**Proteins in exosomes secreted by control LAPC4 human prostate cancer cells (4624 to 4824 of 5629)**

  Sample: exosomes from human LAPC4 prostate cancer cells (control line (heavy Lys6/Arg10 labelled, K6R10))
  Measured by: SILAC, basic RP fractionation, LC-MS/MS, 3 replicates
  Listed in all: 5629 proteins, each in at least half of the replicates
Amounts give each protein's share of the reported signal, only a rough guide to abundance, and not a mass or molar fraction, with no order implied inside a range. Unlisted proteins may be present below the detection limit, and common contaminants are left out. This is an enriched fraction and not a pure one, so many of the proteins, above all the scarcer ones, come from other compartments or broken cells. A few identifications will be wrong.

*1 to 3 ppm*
Protein AAR2 homolog (AAR2); Protein AATF (AATF): known location: nucleus and nucleolus; Adhesion G protein-coupled receptor L3 (ADGRL3): known location: cell membrane and postsynaptic cell membrane; Alcohol dehydrogenase 1C (ADH1C): known location: cytoplasm; 2-aminomuconic semialdehyde dehydrogenase (ALDH8A1): known location: cytoplasm; GDP-Man:Man(3)GlcNAc(2)-PP-Dol alpha-1,2-mannosyltransferase (ALG11): known location: endoplasmic reticulum; THO complex subunit 4 (ALYREF): known location: nucleus and cytoplasm; Ankyrin repeat domain-containing protein 13D (ANKRD13D): known location: cell membrane and late endosome; Anillin (ANLN): known location: nucleus and cytoplasm; Rho GTPase-activating protein 18 (ARHGAP18): known location: cytoplasm; Rho guanine nucleotide exchange factor 16 (ARHGEF16): known location: cytoplasm; AT-rich interactive domain-containing protein 1A (ARID1A): known location: nucleus; AT-rich interactive domain-containing protein 2 (ARID2): known location: nucleus.
ADP-ribosylation factor-like protein 13B (ARL13B): known location: cell projection and cilium membrane; ADP-ribosylation factor-like protein 2-binding protein (ARL2BP): known location: cytoplasm and mitochondrion; Ankyrin repeat and SOCS box protein 6 (ASB6): known location: cytoplasm; ATPase family AAA domain-containing protein 5 (ATAD5): known location: nucleus; Phospholipid-transporting ATPase ID (ATP8B2): known location: cell membrane and endoplasmic reticulum; Beta-1,3-galactosyltransferase 6 (B3GALT6): known location: Golgi; Bcl-2 homologous antagonist/killer (BAK1): known location: mitochondrion; Bridging integrator 2 (BIN2): known location: cytoplasm and cell projection; Bridging integrator 3 (BIN3): known location: cytoplasm and cytoskeleton; Bridge-like lipid transfer protein family member 3A (BLTP3A): known location: late endosome; BolA-like protein 3 (BOLA3): known location: mitochondrion; Bromodomain-containing protein 2 (BRD2): known location: nucleus and chromosome; Bromodomain-containing protein 7 (BRD7): known location: nucleus and chromosome.
Complement C1q tumor necrosis factor-related protein 3 (C1QTNF3): known location: secreted; Calcium channel flower homolog (CACFD1): known location: cell membrane and cytoplasmic vesicle; Calcium/calmodulin-dependent protein kinase type IV (CAMK4): known location: cytoplasm and nucleus; Protein CASC3 (CASC3): known location: cytoplasm and perinuclear region; G2/mitotic-specific cyclin-B2 (CCNB2); Copper chaperone for superoxide dismutase (CCS): known location: cytoplasm; M-phase inducer phosphatase 3 (CDC25C): known location: nucleus; Ubiquitin-conjugating enzyme E2 R1 (CDC34): known location: cytoplasm and nucleus; Parafibromin (CDC73): known location: nucleus; Cyclin-dependent kinase 17 (CDK17); CDK5 regulatory subunit-associated protein 3 (CDK5RAP3): known location: endoplasmic reticulum and cytoplasm; Histone H3-like centromeric protein A (CENPA): known location: nucleus and chromosome; Centrosomal protein of 78 kDa (CEP78): known location: cytoplasm and cytoskeleton.
Glutathione-specific gamma-glutamylcyclotransferase 2 (CHAC2): known location: cytoplasm and cytosol; Serine/threonine-protein kinase Chk2 (CHEK2): known location: nucleus and pml body; Chondroitin sulfate synthase 1 (CHSY1): known location: Golgi and secreted; Chromosome transmission fidelity protein 18 homolog (CHTF18): known location: nucleus; Cordon-bleu protein-like 1 (COBLL1); Conserved oligomeric Golgi complex subunit 1 (COG1): known location: Golgi; Collagen alpha-2(VI) chain (COL6A2): known location: secreted and extracellular space; COMM domain-containing protein 4 (COMMD4): known location: cytoplasm and nucleus; Atypical kinase COQ8B, mitochondrial (COQ8B): known location: mitochondrion and cytoplasm; Heme A synthase COX15 (COX15): known location: mitochondrion; Alpha-crystallin A chain (CRYAA): known location: cytoplasm and nucleus; Casein kinase I isoform delta (CSNK1D): known location: cytoplasm and nucleus; RNA polymerase II subunit A C-terminal domain phosphatase (CTDP1): known location: nucleus and cytoplasm.
Cytoplasmic tRNA 2-thiolation protein 2 (CTU2): known location: cytoplasm; DNA damage-binding protein 2 (DDB2): known location: nucleus and chromosome; ATP-dependent RNA helicase DDX19B (DDX19B): known location: cytoplasm and nucleus; Probable ATP-dependent RNA helicase DDX28 (DDX28): known location: nucleus and mitochondrion; ATP-dependent RNA helicase DDX51 (DDX51): known location: nucleus and nucleolus; Peroxisomal 2,4-dienoyl-CoA reductase [(3E)-enoyl-CoA-producing] (DECR2): known location: peroxisome; Deoxyhypusine synthase (DHPS); DnaJ homolog subfamily B member 12 (DNAJB12): known location: endoplasmic reticulum and nucleus; DnaJ homolog subfamily B member 2 (DNAJB2): known location: cytoplasm and nucleus; Protein DPCD (DPCD); Dihydropyrimidine dehydrogenase [NADP(+)] (DPYD): known location: cytoplasm; Denticleless protein homolog (DTL): known location: nucleus and cytoplasm; Dual specificity tyrosine-phosphorylation-regulated kinase 1A (DYRK1A/DYRK1B): known location: nucleus.
Protein phosphatase 1 regulatory subunit 29 (ELFN2): known location: membrane; Elongator complex protein 6 (ELP6): known location: cytoplasm and nucleus; General transcription and DNA repair factor IIH helicase subunit XPD (ERCC2): known location: nucleus and cytoplasm; Separin (ESPL1): known location: cytoplasm and nucleus; Serine protease FAM111B (FAM111B); Protein FAM114A2 (FAM114A2); Fanconi anemia group G protein (FANCG): known location: nucleus and cytoplasm; F-box only protein 4 (FBXO4): known location: cytoplasm; IgGFc-binding protein (FCGBP): known location: secreted; Fragile X messenger ribonucleoprotein 1 (FMR1): known location: cytoplasm and cytoplasmic ribonucleoprotein granule; Forkhead box protein K1 (FOXK1): known location: nucleus and cytoplasm; FERM domain-containing protein 6 (FRMD6): known location: cytoplasm and cell membrane; Intron Large complex component GCFC2 (GCFC2): known location: nucleus and nucleoplasm.
Gem-associated protein 6 (GEMIN6): known location: nucleus and nucleoplasm; ARF GTPase-activating protein GIT2 (GIT2); Guanine nucleotide-binding protein G(o) subunit alpha (GNAO1): known location: cell membrane and membrane; 3'-5' exoribonuclease HELZ2 (HELZ2): known location: cytoplasm; Homogentisate 1,2-dioxygenase (HGD); Hexokinase-2 (HK2): known location: mitochondrion and cytoplasm; HLA class I histocompatibility antigen, alpha chain F (HLA-F): known location: cell membrane and early endosome membrane; Abasic site processing protein HMCES (HMCES): known location: chromosome; Intraflagellar transport protein 140 homolog (IFT140): known location: cytoplasm and cytoskeleton; Chromatin-remodeling ATPase INO80 (INO80): known location: cytoplasm and nucleus; Integrator complex subunit 10 (INTS10): known location: nucleus; Integrator complex subunit 5 (INTS5): known location: nucleus and cytoplasm; Interferon regulatory factor 3 (IRF3): known location: cytoplasm and nucleus.
Inositol 1,4,5-trisphosphate receptor-interacting protein (ITPRIP): known location: cell membrane and nucleus; Katanin p80 WD40 repeat-containing subunit B1 (KATNB1): known location: cytoplasm and cytoskeleton; Lysine-specific demethylase 2B (KDM2B): known location: nucleus and nucleolus; Lysine-specific demethylase 5A (KDM5A): known location: nucleus and nucleolus; Lysine-specific demethylase 6A (KDM6A/UTY): known location: nucleus; Serine/threonine-protein kinase LATS1 (LATS1): known location: cytoplasm and cytoskeleton; Low-density lipoprotein receptor (LDLR): known location: cell membrane and membrane; LETM1 domain-containing protein 1 (LETMD1): known location: mitochondrion and nucleus; Lysophosphatidic acid receptor 1 (LPAR1): known location: cell surface and cell membrane; Acyl-CoA:lysophosphatidylglycerol acyltransferase 1 (LPGAT1): known location: endoplasmic reticulum; Volume-regulated anion channel subunit LRRC8B (LRRC8B): known location: cell membrane and endoplasmic reticulum; Protein LTV1 homolog (LTV1): known location: cytoplasm; Leucine-zipper-like transcriptional regulator 1 (LZTR1): known location: endomembrane system and recycling endosome.
Dual specificity mitogen-activated protein kinase kinase 7 (MAP2K7): known location: nucleus and cytoplasm; Microtubule-associated protein 4 (MAP4): known location: cytoplasm and cytoskeleton; Methyl-CpG-binding domain protein 3 (MBD3): known location: nucleus and chromosome; Mediator of RNA polymerase II transcription subunit 10 (MED10): known location: nucleus; Mitochondrial ribosome and complex I assembly factor AltMIEF1 (MIEF1): known location: mitochondrion; Protein MIX23 (MIX23); DNA-3-methyladenine glycosylase (MPG): known location: cytoplasm and mitochondrion; Ras-related protein M-Ras (MRAS): known location: cell membrane; Large ribosomal subunit protein mL54 (MRPL54): known location: mitochondrion; Methionine synthase (MTR): known location: cytoplasm; Myosin light chain 6B (MYL6B); N-alpha-acetyltransferase 35, NatC auxiliary subunit (NAA35): known location: cytoplasm; Next to BRCA1 gene 1 protein (NBR1): known location: cytoplasm and cytoplasmic vesicle.
Nuclear receptor coactivator 4 (NCOA4): known location: cytoplasmic vesicle and autophagosome; Nuclear factor 1 X-type (NFIX): known location: nucleus; NHS-like protein 2 (NHSL2); Nicotinamide/nicotinic acid mononucleotide adenylyltransferase 3 (NMNAT3): known location: mitochondrion; Neuronal pentraxin-1 (NPTX1): known location: secreted and cytoplasmic vesicle; Nuclear respiratory factor 1 (NRF1): known location: nucleus; ADP-ribose pyrophosphatase, mitochondrial (NUDT9): known location: mitochondrion; Nuclear pore complex protein Nup214 (NUP214): known location: nucleus and nuclear pore complex; Origin recognition complex subunit 1 (ORC1): known location: nucleus; P2X purinoceptor 4 (P2RX4): known location: cell membrane and lysosome; Endoplasmic reticulum protein SC65 (P3H4): known location: endoplasmic reticulum; PALM2-AKAP2 fusion protein (PALM2AKAP2): known location: apical cell membrane; Partitioning defective 6 homolog gamma (PARD6G): known location: cytoplasm and cell membrane.
Probable proline--tRNA ligase, mitochondrial (PARS2): known location: mitochondrion; Protocadherin gamma-A11 (PCDHGA11/PCDHGA10): known location: cell membrane; Phagosome assembly factor 1 (PHAF1): known location: cytoplasm and preautophagosomal structure; Phosphatidylinositol 3-kinase regulatory subunit beta (PIK3R2); Pirin (PIR): known location: nucleus and cytoplasm; DNA polymerase epsilon subunit 2 (POLE2): known location: nucleus; DNA polymerase epsilon subunit 4 (POLE4): known location: nucleus; DNA-directed RNA polymerases I and III subunit RPAC2 (POLR1D); Peptidyl-prolyl cis-trans isomerase C (PPIC): known location: cytoplasm; Protein phosphatase 1B (PPM1B): known location: cytoplasm and cytosol; Serine/threonine-protein phosphatase 2B catalytic subunit gamma isoform (PPP3CC): known location: mitochondrion; Protein kinase C zeta type (PRKCZ): known location: cytoplasm and endosome; Receptor-type tyrosine-protein phosphatase beta (PTPRB): known location: membrane.
tRNA pseudouridine synthase-like 1 (PUSL1); Rab11 family-interacting protein 2 (RAB11FIP2): known location: cell projection and phagocytic cup; Guanine nucleotide exchange factor MSS4 (RABIF); UV excision repair protein RAD23 homolog A (RAD23A): known location: nucleus; RNA-binding protein 34 (RBM34): known location: nucleus and nucleolus; Lithostathine-1-alpha (REG1A): known location: secreted; Regulating synaptic membrane exocytosis protein 4 (RIMS4): known location: synapse; E3 ubiquitin-protein ligase RING1 (RING1): known location: nucleus; Regulation of nuclear pre-mRNA domain-containing protein 1B (RPRD1B): known location: nucleus; Ribosomal protein S6 kinase alpha-5 (RPS6KA5): known location: nucleus and cytoplasm; Ribosomal protein S6 kinase beta-2 (RPS6KB2): known location: cytoplasm and nucleus; Scaffold attachment factor B1 (SAFB): known location: nucleus; Sec1 family domain-containing protein 1 (SCFD1): known location: cytoplasm and endoplasmic reticulum.
Signal peptide, CUB and EGF-like domain-containing protein 1 (SCUBE1): known location: secreted and cell membrane; Alpha-1-antichymotrypsin (SERPINA3): known location: secreted; Sestrin-2 (SESN2): known location: cytoplasm; SEC14 domain and spectrin repeat-containing protein 1 (SESTD1); SH3 domain-binding protein 1 (SH3BP1): known location: cell projection and cell junction; SH3 and PX domain-containing protein 2B (SH3PXD2B): known location: cytoplasm and cell projection; Signal-induced proliferation-associated protein 1 (SIPA1): known location: nucleus and cytoplasm; Solute carrier family 35 member E1 (SLC35E1): known location: membrane; SWI/SNF complex subunit SMARCC1 (SMARCC1): known location: nucleus and cytoplasm; Structural maintenance of chromosomes protein 6 (SMC6): known location: nucleus and chromosome; Synaptosomal-associated protein 47 (SNAP47): known location: endomembrane system and cytoplasm; Sorting nexin-7 (SNX7): known location: early endosome membrane; Spermatogenesis-associated protein 33 (SPATA33): known location: cytoplasm and cytosol.
Spectrin beta chain, non-erythrocytic 5 (SPTBN5): known location: cytoplasm and cytoskeleton; Stromal interaction molecule 2 (STIM2): known location: endoplasmic reticulum; Striatin-interacting protein 1 (STRIP1): known location: cytoplasm; Synaptotagmin-2 (SYT2): known location: cytoplasmic vesicle and secretory vesicle; Protein TANC1 (TANC1): known location: postsynaptic density; TBC1 domain family member 23 (TBC1D23): known location: Golgi and cytoplasmic vesicle; Calcineurin B homologous protein 3 (TESC): known location: nucleus and cytoplasm; Trans-Golgi network integral membrane protein 2 (TGOLN2): known location: cell membrane and Golgi; Protein timeless homolog (TIMELESS): known location: nucleus and chromosome; Transmembrane protein 115 (TMEM115): known location: Golgi; Transmembrane protein 163 (TMEM163): known location: cytoplasmic vesicle and secretory vesicle; Transmembrane protein 41A (TMEM41A): known location: membrane; DNA topoisomerase 2-binding protein 1 (TOPBP1): known location: nucleus and chromosome.
tRNA (uracil-5-)-methyltransferase homolog A (TRMT2A): known location: cytoplasm and cytosol; Pseudouridylate synthase TRUB1 (TRUB1): known location: nucleus and cytoplasm; Hamartin (TSC1): known location: lysosome and cytoplasm; TELO2-interacting protein 1 homolog (TTI1): known location: cytoplasm; Tyrosine-protein kinase receptor TYRO3 (TYRO3): known location: cell membrane; Ubiquitin-conjugating enzyme E2 H (UBE2H); Ubiquitin-conjugating enzyme E2 R2 (UBE2R2); Uridine-cytidine kinase-like 1 (UCKL1): known location: cytoplasm and nucleus; Regulator of nonsense transcripts 3B (UPF3B): known location: nucleus and cytoplasm; Ubiquitin carboxyl-terminal hydrolase 36 (USP36): known location: nucleus and nucleolus; Very low-density lipoprotein receptor (VLDLR): known location: cell membrane and membrane; Intermembrane lipid transfer protein VPS13A (VPS13A): known location: mitochondrion and endoplasmic reticulum; Vacuolar protein sorting-associated protein 33A (VPS33A): known location: cytoplasmic vesicle and late endosome membrane.
Putative WAS protein family homolog 3 (WASH3P/WASH2P/WASHC1/…): known location: early endosome and early endosome membrane; Protein YIF1B (YIF1B): known location: endoplasmic reticulum and Golgi; Protein YIPF3 (YIPF3): known location: cell membrane and cytoplasm; YTH domain-containing family protein 1 (YTHDF1): known location: cytoplasm and p-body; Zinc finger MYM-type protein 2 (ZMYM2): known location: nucleus; E3 SUMO-protein ligase ZNF451 (ZNF451): known location: nucleus and pml body.